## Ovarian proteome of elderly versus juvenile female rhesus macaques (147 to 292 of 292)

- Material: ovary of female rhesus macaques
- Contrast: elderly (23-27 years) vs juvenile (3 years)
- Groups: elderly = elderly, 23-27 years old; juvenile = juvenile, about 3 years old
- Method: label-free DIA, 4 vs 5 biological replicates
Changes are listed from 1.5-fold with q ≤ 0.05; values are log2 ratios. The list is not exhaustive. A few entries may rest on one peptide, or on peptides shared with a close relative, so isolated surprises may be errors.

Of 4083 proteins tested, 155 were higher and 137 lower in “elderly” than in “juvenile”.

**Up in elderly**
gene_or_accession	name	log2_fold_change	consistent_replicates	q
TPPP	Tubulin polymerization-promoting protein	+1.7	3/3	0.04
GALM	Aldose 1-epimerase	+1.7	4/4	0.01
F7F0H8		+1.7	4/4	0.03
PCNP	PEST proteolytic signal-containing nuclear protein	+1.6	3/3	0.04
A0A1D5QJG0		+1.6	3/3	0.03
BLVRB	Flavin reductase (NADPH)	+1.6	4/4	0.01
F7GMQ6		+1.6	4/4	0.04
CKB	Creatine kinase B-type	+1.6	4/4	0.05
HSPB8	Heat shock protein beta-8	+1.6	4/4	0.03
TPM4	Tropomyosin 4	+1.6	4/4	0.05
TSC22D3	TSC22 domain family protein 3	+1.6	3/3	0.04
PDLIM1	PDZ and LIM domain 1	+1.6	4/4	0.02
A0A1D5QDB6		+1.5	4/4	0.05
A0A1D5QVR9		+1.5	3/3	0.01
GPAM	Glycerol-3-phosphate acyltransferase 1, mitochondrial	+1.5	4/4	0.01
F7GMK4	Ig-like domain-containing protein	+1.5	4/4	0.02
PTGIS	Prostacyclin synthase	+1.5	4/4	0.03
DBI	Acyl-CoA-binding protein	+1.5	4/4	0.02
PCBD1	Pterin-4-alpha-carbinolamine dehydratase	+1.5	4/4	0.01
LMOD1	Leiomodin-1	+1.5	4/4	0.05
EGK_06509	Olfactomedin-like protein 1	+1.4	4/4	0.01
MYL6	Myosin light polypeptide 6	+1.4	4/4	0.04
PDLIM5	PDZ and LIM domain 5	+1.4	4/4	0.03
CAPG	Macrophage-capping protein	+1.4	4/4	0.03
PARP3	Poly [ADP-ribose] polymerase	+1.4	3/3	0.01
A0A1D5Q690		+1.4	4/4	0.04
ECM1	Extracellular matrix protein 1	+1.4	3/3	0.05
C10orf116	Adipose specific 2	+1.4	4/4	0.05
F6TLR3		+1.4	4/4	0.04
SQOR	Sulfide:quinone oxidoreductase, mitochondrial	+1.4	4/4	0.01
ZYX	Zyxin	+1.4	4/4	0.02
BCAM	Basal cell adhesion molecule	+1.4	4/4	0.03
A0A1D5Q7X4		+1.4	4/4	0.004
EGK_11564	Inter-alpha-trypsin inhibitor heavy chain 4	+1.3	4/4	0.04
A0A1D5R6V8		+1.3	4/4	0.03
PDLIM7	PDZ and LIM domain protein 7	+1.3	4/4	0.04
FGF2	Fibroblast growth factor	+1.3	4/4	0.006
TNS1	Tensin 1	+1.3	4/4	0.02
ARGLU1	Arginine and glutamate rich 1	+1.3	3/3	0.02
S100A6	Protein S100	+1.3	4/4	0.03
LGALS3	Galectin	+1.3	4/4	0.05
F13A1	Coagulation factor XIII A chain	+1.3	4/4	0.03
PROC	Vitamin K-dependent protein C	+1.3	3/3	0.05
LUM	Lumican	+1.2	4/4	0.02
ACTN4	Actinin alpha 4	+1.2	4/4	0.02
CAVIN2	Caveolae associated protein 2	+1.2	4/4	0.03
ARHGDIB	Rho GDP dissociation inhibitor beta	+1.2	4/4	0.01
A0A1D5QJ12		+1.2	4/4	0.02
EGK_14156	Caldesmon	+1.2	4/4	0.04
CAVIN1	Caveolae associated protein 1	+1.2	4/4	0.03
OLFML3	Homeodomain interacting protein kinase 1	+1.2	4/4	0.03
TNS2	Tensin-2	+1.2	4/4	0.01
PGM5	Phosphoglucomutase 5	+1.2	4/4	0.01
CDKN2C	Cyclin-dependent kinase 4 inhibitor C	+1.2	4/4	0.02
LIMS1	LIM and senescent cell antigen-like-containing domain protein	+1.1	4/4	0.05
SSH3	protein-serine/threonine phosphatase	+1.1	4/4	0.006
BAG3	BAG family molecular chaperone regulator 3	+1.1	4/4	0.01
EGK_03995	Rabenosyn, RAB effector	+1.1	4/4	0.03
FERMT2	Fermitin family homolog 2 isoform 2	+1.1	4/4	0.04
MPP1	55 kDa erythrocyte membrane protein	+1.1	4/4	0.04
A0A1D5Q5J0		+1.1	4/4	0.03
TRIP6	Thyroid hormone receptor interactor 6	+1.1	4/4	0.03
CORO1B	Coronin	+1.1	4/4	0.05
ALDH1B1	aldehyde dehydrogenase (NAD(+))	+1.1	4/4	0.03
DPT	Dermatopontin	+1.1	4/4	0.02
LBR	Delta(14)-sterol reductase LBR	+1.1	4/4	0.03
TGM2	Protein-glutamine gamma-glutamyltransferase 2	+1.1	4/4	0.05
A0A1D5QS47		+1.0	4/4	0.02
VCL	Vinculin	+1.0	4/4	0.05
EGK_12465	Periplakin	+1.0	4/4	0.03
HSPB1	Heat shock protein beta-1	+1.0	4/4	0.02
HADH	Hydroxyacyl-coenzyme A dehydrogenase, mitochondrial	+1.0	4/4	0.02
ABHD14B	Putative protein-lysine deacylase ABHD14B	+1.0	4/4	0.01
PLCD1	Phosphoinositide phospholipase C	+1.0	4/4	0.01
F6XR95		+1.0	4/4	0.006
GSN	Gelsolin	+1.0	4/4	0.03
SORBS3	Vinexin	+1.0	4/4	0.03
VIM	Vimentin	+0.9	4/4	0.04
TXN	Thioredoxin	+0.9	4/4	0.03
HSPA1B	Heat shock 70 kDa protein 1A/1B	+0.9	4/4	0.02
EGK_06115	Neuroblast differentiation-associated protein AHNAK	+0.9	4/4	0.03
A0A1D5QQZ2		+0.9	4/4	0.03
F6Y7M3		+0.9	4/4	0.03
EGK_10000	Thyroid receptor-interacting protein 10	+0.9	4/4	0.05
DUSP3	Dual specificity protein phosphatase	+0.9	4/4	0.03
GIMAP4	GTPase, IMAP family member 4	+0.9	4/4	0.04
A0A1D5QIR6		+0.9	4/4	0.05
COMT	Catechol O-methyltransferase	+0.9	4/4	0.02
EGK_16567	Microtubule-associated protein 1B	+0.9	4/4	0.03
SGCE	Epsilon-sarcoglycan	+0.9	4/4	0.02
WIPF1	WAS/WASL interacting protein family member 1	+0.9	4/4	0.03
EGK_17651	Pyruvate kinase	+0.8	4/4	0.03
A0A1D5QGS0		+0.8	4/4	0.02
F7G304		+0.8	4/4	0.03
COL18A1	Collagen alpha-1(XVIII) chain isoform 2	+0.8	4/4	0.03
MSN	Moesin	+0.8	4/4	0.05
AHNAK	AHNAK nucleoprotein	+0.7	4/4	0.03
LXN	Latexin	+0.7	4/4	0.02
DBNL	Drebrin-like protein	+0.7	4/4	0.05
CAPN1	Calpain-1 catalytic subunit	+0.6	4/4	0.05

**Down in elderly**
id	protein	log2_fold_change	consistent_replicates	q
PAPSS2	3'-phosphoadenosine 5'-phosphosulfate synthase 2	-1.0	4/4	0.03
A0A1D5RDD4		-1.0	4/4	0.05
A0A1D5QCE9		-1.0	4/4	0.03
PPAT	Amidophosphoribosyltransferase	-1.0	4/4	0.04
GTF2I	General transcription factor II-I	-1.0	4/4	0.03
EGK_21185	NAD(P) transhydrogenase, mitochondrial	-1.0	4/4	0.05
POR	NADPH--cytochrome P450 reductase	-1.0	4/4	0.02
TRIM28	Transcription intermediary factor 1-beta	-0.9	4/4	0.03
PARP1	Poly [ADP-ribose] polymerase	-0.9	4/4	0.02
USO1	General vesicular transport factor p115	-0.9	4/4	0.05
FAM98A	Family with sequence similarity 98 member A	-0.9	4/4	0.03
NRAS	small monomeric GTPase	-0.9	4/4	0.02
ACLY	ATP-citrate synthase	-0.9	4/4	0.03
CAD	Carbamoyl-phosphate synthetase 2, aspartate transcarbamylase, and dihydroorotase	-0.9	4/4	0.03
MYO3B	non-specific serine/threonine protein kinase	-0.9	4/4	0.03
MYO1B	Unconventional myosin-Ib	-0.9	4/4	0.03
A0A1D5R0K1		-0.9	4/4	0.03
SMU1	WD40 repeat-containing protein SMU1	-0.9	4/4	0.02
TTLL12	Tubulin--tyrosine ligase-like protein 12	-0.8	4/4	0.03
DNAJC9	DnaJ homolog subfamily C member 9	-0.8	4/4	0.03
A0A1D5Q2M3		-0.8	4/4	0.05
MRE11	Double-strand break repair protein	-0.8	4/4	0.04
F7C7H6		-0.8	4/4	0.03
SARS1	Serine--tRNA ligase, cytoplasmic	-0.8	4/4	0.02
F6Z6Q9		-0.8	4/4	0.03
ILF2	Interleukin enhancer-binding factor 2	-0.8	4/4	0.04
PRPF19	Pre-mRNA-processing factor 19	-0.8	4/4	0.03
RCC2	Protein RCC2	-0.8	4/4	0.04
DDX46	Probable ATP-dependent RNA helicase DDX46	-0.8	4/4	0.02
PDCD5	Programmed cell death protein 5	-0.8	4/4	0.05
A0A1D5QA62		-0.7	4/4	0.04
CCAR2	Cell cycle and apoptosis regulator 2	-0.7	4/4	0.05
TARDBP	TAR DNA-binding protein 43	-0.7	4/4	0.03
PRKDC	DNA-dependent protein kinase catalytic subunit	-0.7	4/4	0.02
ILF3	Interleukin enhancer binding factor 3	-0.7	4/4	0.05
DHX15	ATP-dependent RNA helicase DHX15	-0.7	4/4	0.03
PCNA	DNA sliding clamp PCNA	-0.7	4/4	0.03
SF3B3	Splicing factor 3B subunit 3	-0.7	4/4	0.04
SUPT16H	FACT complex subunit	-0.7	4/4	0.03
CSE1L	Exportin-2	-0.7	4/4	0.05
DHX9	ATP-dependent RNA helicase A	-0.7	4/4	0.03
EPRS1	Glutamyl-prolyl-tRNA synthetase 1	-0.7	4/4	0.03
EFTUD2	116 kDa U5 small nuclear ribonucleoprotein component	-0.7	4/4	0.03
DDX17	RNA helicase	-0.7	4/4	0.04
FXR1	RNA-binding protein FXR1	-0.6	4/4	0.05
A0A1D5R2M9		-0.6	4/4	0.04